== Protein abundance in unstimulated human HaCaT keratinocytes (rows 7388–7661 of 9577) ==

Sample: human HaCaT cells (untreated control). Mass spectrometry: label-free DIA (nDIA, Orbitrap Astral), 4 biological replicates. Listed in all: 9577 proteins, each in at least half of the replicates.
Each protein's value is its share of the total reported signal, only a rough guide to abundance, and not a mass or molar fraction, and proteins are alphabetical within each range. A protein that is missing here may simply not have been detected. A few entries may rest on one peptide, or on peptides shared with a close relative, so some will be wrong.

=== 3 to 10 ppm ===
* ACAP3 – Arf-GAP with coiled-coil, ANK repeat and PH domain-containing protein 3
* ADCY7 – Adenylate cyclase type 7
* ADGRF1 – Adhesion G-protein coupled receptor F1
* ADPRM – Manganese-dependent ADP-ribose/CDP-alcohol diphosphatase
* ALKBH7 – Alpha-ketoglutarate-dependent dioxygenase alkB homolog 7, mitochondrial
* AMOT – Angiomotin
* AMOTL2 – Angiomotin-like protein 2
* ANKRD11 – Ankyrin repeat domain-containing protein 11
* ANKRD2 – Ankyrin repeat domain-containing protein 2
* AOX1 – Aldehyde oxidase
* AP5B1 – AP-5 complex subunit beta-1
* APBA3 – Amyloid-beta A4 precursor protein-binding family A member 3
* ARHGAP42 – Rho GTPase-activating protein 42
* ARMC5 – Armadillo repeat-containing protein 5
* ARSA – Arylsulfatase A
* ASB3 – Ankyrin repeat and SOCS box protein 3
* ASB6 – Ankyrin repeat and SOCS box protein 6
* ATG4C – Cysteine protease ATG4C
* ATP13A3 – Polyamine-transporting ATPase 13A3
* B9D2 – B9 domain-containing protein 2
* BAP1 – Ubiquitin carboxyl-terminal hydrolase BAP1
* BAZ2B – Bromodomain adjacent to zinc finger domain protein 2B
* BBS7 – BBSome complex member BBS7
* BCL3 – B-cell lymphoma 3 protein
* BIRC5 – Baculoviral IAP repeat-containing protein 5
* BNIP2 – BCL2/adenovirus E1B 19 kDa protein-interacting protein 2
* BOD1 – Biorientation of chromosomes in cell division protein 1
* BRF1 – Transcription factor IIIB 90 kDa subunit
* BRMS1L – Breast cancer metastasis-suppressor 1-like protein
* BTBD9 – BTB/POZ domain-containing protein 9
* BTD – Biotinidase
* C19orf12 – Protein C19orf12
* C19orf47 – Uncharacterized protein C19orf47
* C2CD2L – Phospholipid transfer protein C2CD2L
* C4orf33 – UPF0462 protein C4orf33
* CAMKMT – Calmodulin-lysine N-methyltransferase
* CAPN5 – Calpain-5
* CASP10 – Caspase-10
* CENPN – Centromere protein N
* CHKA – Choline kinase alpha
* CLCN3 – H(+)/Cl(-) exchange transporter 3
* CLHC1 – Clathrin heavy chain linker domain-containing protein 1
* CLSPN – Claspin
* CMPK2 – UMP-CMP kinase 2, mitochondrial
* CNKSR1 – Connector enhancer of kinase suppressor of ras 1
* CNNM2 – Metal transporter CNNM2
* CNTNAP1 – Contactin-associated protein 1
* COA1 – Cytochrome c oxidase assembly factor 1 homolog
* CRYL1 – Lambda-crystallin homolog
* CSNK1G2 – Casein kinase I isoform gamma-2
* CSPP1 – Centrosome and spindle pole-associated protein 1
* CXCL16 – C-X-C motif chemokine 16
* CYB561D2 – Transmembrane reductase CYB561D2
* CYLD – Ubiquitin carboxyl-terminal hydrolase CYLD
* DCAF15 – DDB1- and CUL4-associated factor 15
* DCAF8L2 – DDB1- and CUL4-associated factor 8-like protein 2
* DDHD1 – Phospholipase DDHD1
* DEGS1 – Sphingolipid delta(4)-desaturase DES1
* DENND11 – DENN domain-containing protein 11
* DEPDC7 – DEP domain-containing protein 7
* DHRS13 – Dehydrogenase/reductase SDR family member 13
* DISP2 – Protein dispatched homolog 2
* DNMT3A – DNA (cytosine-5)-methyltransferase 3A
* DSG4 – Desmoglein-4
* ECHDC3 – Enoyl-CoA hydratase domain-containing protein 3, mitochondrial
* EEPD1 – Endonuclease/exonuclease/phosphatase family domain-containing protein 1
* EFNA1 – Ephrin-A1
* EFNA5 – Ephrin-A5
* EFS – Embryonal Fyn-associated substrate
* EPHA4 – Ephrin type-A receptor 4
* ERBB3 – Receptor tyrosine-protein kinase erbB-3
* ERICH1 – Glutamate-rich protein 1
* ESCO2 – N-acetyltransferase ESCO2
* ESPL1 – Separin
* EXOG – Nuclease EXOG, mitochondrial
* FAAP100 – Fanconi anemia core complex-associated protein 100
* FAM222B – Protein FAM222B
* FAM83A – Protein FAM83A
* FANCG – Fanconi anemia group G protein
* FBLN1 – Fibulin-1
* FBXO9 – F-box only protein 9
* FER – Tyrosine-protein kinase Fer
* FKBP1B – Peptidyl-prolyl cis-trans isomerase FKBP1B
* FOXO3B – Forkhead box protein O3B
* FREM2 – FRAS1-related extracellular matrix protein 2
* FRMD4A – FERM domain-containing protein 4A
* FSIP2 – Fibrous sheath-interacting protein 2
* FTL – Ferritin light chain
* FUT11 – GDP-fucose protein O-fucosyltransferase 4
* FYN – Tyrosine-protein kinase Fyn
* GAL3ST4 – Galactose-3-O-sulfotransferase 4
* GALNT4 – Polypeptide N-acetylgalactosaminyltransferase 4
* GATA6 – Transcription factor GATA-6
* GMCL1 – Germ cell-less protein-like 1
* GPR180 – Integral membrane protein GPR180
* GREB1 – Protein GREB1
* GZF1 – GDNF-inducible zinc finger protein 1
* H2AC18 – Histone H2A type 2-A
* HASPIN – Serine/threonine-protein kinase haspin
* HAUS2 – HAUS augmin-like complex subunit 2
* HDAC4 – Histone deacetylase 4
* HERPUD1 – Homocysteine-responsive endoplasmic reticulum-resident ubiquitin-like domain member 1 protein
* HIGD2A – HIG1 domain family member 2A, mitochondrial
* HOMEZ – Homeobox and leucine zipper protein Homez
* HSP90AA4P – Putative heat shock protein HSP 90-alpha A4
* HSPBAP1 – HSPB1-associated protein 1
* HYCC2 – Hyccin 2
* ICE2 – Little elongation complex subunit 2
* ICOSLG – ICOS ligand
* IFT57 – Intraflagellar transport protein 57 homolog
* ING4 – Inhibitor of growth protein 4
* IRF9 – Interferon regulatory factor 9
* JAG1 – Protein jagged-1
* JRKL – Jerky protein homolog-like
* KANSL3 – KAT8 regulatory NSL complex subunit 3
* KATNAL1 – Katanin p60 ATPase-containing subunit A-like 1
* KCTD18 – BTB/POZ domain-containing protein KCTD18
* KLHL7 – Kelch-like protein 7
* KLK5 – Kallikrein-5
* L1CAM – Neural cell adhesion molecule L1
* L3MBTL2 – Lethal(3)malignant brain tumor-like protein 2
* L3MBTL3 – Lethal(3)malignant brain tumor-like protein 3
* LGALS9 – Galectin-9
* LIMK1 – LIM domain kinase 1
* LPAR1 – Lysophosphatidic acid receptor 1
* LRR1 – Leucine-rich repeat protein 1
* LRRC7 – Leucine-rich repeat-containing protein 7
* LTO1 – Protein LTO1 homolog
* LUM – Lumican
* LYST – Lysosomal-trafficking regulator
* MAP2K5 – Dual specificity mitogen-activated protein kinase kinase 5
* MAP3K3 – Mitogen-activated protein kinase kinase kinase 3
* MAP3K5 – Mitogen-activated protein kinase kinase kinase 5
* MAP4K2 – Mitogen-activated protein kinase kinase kinase kinase 2
* MARVELD1 – MARVEL domain-containing protein 1
* MARVELD3 – MARVEL domain-containing protein 3
* MAST2 – Microtubule-associated serine/threonine-protein kinase 2
* MCM9 – DNA helicase MCM9
* MCTP2 – Multiple C2 and transmembrane domain-containing protein 2
* MEF2A – Myocyte-specific enhancer factor 2A
* MEGF9 – Multiple epidermal growth factor-like domains protein 9
* MEIS1 – Homeobox protein Meis1
* MICOS10 – MICOS complex subunit MIC10
* MMP24OS – Protein MMP24OS
* MRC2 – C-type mannose receptor 2
* MSL3 – MSL complex subunit 3
* MTF2 – Metal-response element-binding transcription factor 2
* MTNAP1 – Mitochondrial nucleoid-associated protein 1
* MTRFR – Mitochondrial translation release factor in rescue
* MTUS1 – Microtubule-associated tumor suppressor 1
* MUC16 – Mucin-16
* MUS81 – Structure-specific endonuclease subunit MUS81
* MYORG – Myogenesis-regulating glycosidase
* NCR3LG1 – Natural cytotoxicity triggering receptor 3 ligand 1
* NDFIP1 – NEDD4 family-interacting protein 1
* NDRG4 – Protein NDRG4
* NEURL4 – Neuralized-like protein 4
* NFX1 – Transcriptional repressor NF-X1
* NFXL1 – NF-X1-type zinc finger protein NFXL1
* NHEJ1 – Non-homologous end-joining factor 1
* NOTCH3 – Neurogenic locus notch homolog protein 3
* NRIP1 – Nuclear receptor-interacting protein 1
* NSD1 – Histone-lysine N-methyltransferase, H3 lysine-36 specific
* NTAQ1 – Protein N-terminal glutamine amidohydrolase
* NUDT14 – Uridine diphosphate glucose pyrophosphatase NUDT14
* OAS2 – 2'-5'-oligoadenylate synthase 2
* PAAT – ATPase PAAT
* PADI1 – Protein-arginine deiminase type-1
* PCDHGA11 – Protocadherin gamma-A11
* PEX26 – Peroxisome assembly protein 26
* PGAP1 – GPI inositol-deacylase
* PHF1 – PHD finger protein 1
* PHYKPL – 5-phosphohydroxy-L-lysine phospho-lyase
* PIAS1 – E3 SUMO-protein ligase PIAS1
* PIAS4 – E3 SUMO-protein ligase PIAS4
* PIK3IP1 – Phosphoinositide-3-kinase-interacting protein 1
* PKNOX1 – Homeobox protein PKNOX1
* PLA2G15 – Lysosomal phospholipase A and acyltransferase
* PNKD – Probable thioesterase PNKD
* POLR1H – DNA-directed RNA polymerase I subunit RPA12
* POMGNT1 – Protein O-linked-mannose beta-1,2-N-acetylglucosaminyltransferase 1
* PPDPF – Pancreatic progenitor cell differentiation and proliferation factor
* PRDM15 – PR domain zinc finger protein 15
* PRPF40B – Pre-mRNA-processing factor 40 homolog B
* PTPRG – Receptor-type tyrosine-protein phosphatase gamma
* PUSL1 – tRNA pseudouridine synthase-like 1
* PWWP2A – PWWP domain-containing protein 2A
* R3HCC1L – Coiled-coil domain-containing protein R3HCC1L
* RAB19 – Ras-related protein Rab-19
* RAD17 – Cell cycle checkpoint protein RAD17
* RBSN – Rabenosyn-5
* RELL1 – RELT-like protein 1
* RFWD3 – E3 ubiquitin-protein ligase RFWD3
* RGL2 – Ral guanine nucleotide dissociation stimulator-like 2
* RGS12 – Regulator of G-protein signaling 12
* RGS19 – Regulator of G-protein signaling 19
* RGS20 – Regulator of G-protein signaling 20
* RHOD – Rho-related GTP-binding protein RhoD
* RHPN2 – Rhophilin-2
* RNF223 – RING finger protein 223
* ROGDI – Protein rogdi homolog
* RSAD2 – S-adenosylmethionine-dependent nucleotide dehydratase RSAD2
* RTP4 – Receptor-transporting protein 4
* RUFY3 – Protein RUFY3
* RUNDC1 – RUN domain-containing protein 1
* SBF2 – Myotubularin-related protein 13
* SECTM1 – Secreted and transmembrane protein 1
* SEPTIN5 – Septin-5
* SERPINB7 – Serpin B7
* SETD9 – SET domain-containing protein 9
* SH2B1 – SH2B adapter protein 1
* SH3TC1 – SH3 domain and tetratricopeptide repeat-containing protein 1
* SIKE1 – Suppressor of IKBKE 1
* SKAP2 – Src kinase-associated phosphoprotein 2
* SKIL – Ski-like protein
* SLC23A2 – Solute carrier family 23 member 2
* SLC25A43 – Solute carrier family 25 member 43
* SLC26A2 – Sulfate transporter
* SLC29A3 – Equilibrative nucleoside transporter 3
* SLC39A1 – Zinc transporter ZIP1
* SLC39A2 – Zinc transporter ZIP2
* SLC9A8 – Sodium/hydrogen exchanger 8
* SMIM11 – Small integral membrane protein 11
* SMPD2 – Sphingomyelin phosphodiesterase 2
* SNAPC1 – snRNA-activating protein complex subunit 1
* SNAPC4 – snRNA-activating protein complex subunit 4
* SOX7 – Transcription factor SOX-7
* SP2 – Transcription factor Sp2
* SPRYD3 – SPRY domain-containing protein 3
* ST6GALNAC2 – Alpha-N-acetylgalactosaminide alpha-2,6-sialyltransferase 2
* SUFU – Suppressor of fused homolog
* SWI5 – DNA repair protein SWI5 homolog
* SYBU – Syntabulin
* TAPT1 – Transmembrane anterior posterior transformation protein 1 homolog
* TBC1D7 – TBC1 domain family member 7
* TCHH – Trichohyalin
* TEN1 – CST complex subunit TEN1
* TGFA – Protransforming growth factor alpha
* TMEM18 – Transmembrane protein 18
* TMEM184A – Transmembrane protein 184A
* TMEM69 – Transmembrane protein 69
* TMEM9 – Proton-transporting V-type ATPase complex assembly regulator TMEM9
* TNFAIP3 – Tumor necrosis factor alpha-induced protein 3
* TNFRSF21 – Tumor necrosis factor receptor superfamily member 21
* TPPP – Tubulin polymerization-promoting protein
* TRAPPC2/TRAPPC2B – Trafficking protein particle complex subunit 2
* TRAPPC6A – Trafficking protein particle complex subunit 6A
* TRPC4AP – Short transient receptor potential channel 4-associated protein
* TSPAN6 – Tetraspanin-6
* TUBD1 – Tubulin delta chain
* TVP23C – Golgi apparatus membrane protein TVP23 homolog C
* TYW3 – tRNA wybutosine-synthesizing protein 3 homolog
* USP33 – Ubiquitin carboxyl-terminal hydrolase 33
* VAV3 – Guanine nucleotide exchange factor VAV3
* VCF1 – Protein VCF1
* VEZT – Vezatin
* VGLL4 – Transcription cofactor vestigial-like protein 4
* VPS54 – Vacuolar protein sorting-associated protein 54
* WDR19 – WD repeat-containing protein 19
* WDR83 – WD repeat domain-containing protein 83
* WWC3 – Protein WWC3
* XYLT2 – Xylosyltransferase 2
* YIPF2 – Protein YIPF2
* YOD1 – Ubiquitin thioesterase OTU1
* ZBTB2 – Zinc finger and BTB domain-containing protein 2
* ZBTB21 – Zinc finger and BTB domain-containing protein 21
* ZC3H10 – Zinc finger CCCH domain-containing protein 10
* ZDHHC17 – Palmitoyltransferase ZDHHC17
* ZFP64 – Zinc finger protein 64
* ZFYVE21 – Zinc finger FYVE domain-containing protein 21
* ZNF316 – Zinc finger protein 316
* ZNF451 – E3 SUMO-protein ligase ZNF451
* ZNF704 – Zinc finger protein 704
* ZSCAN25 – Zinc finger and SCAN domain-containing protein 25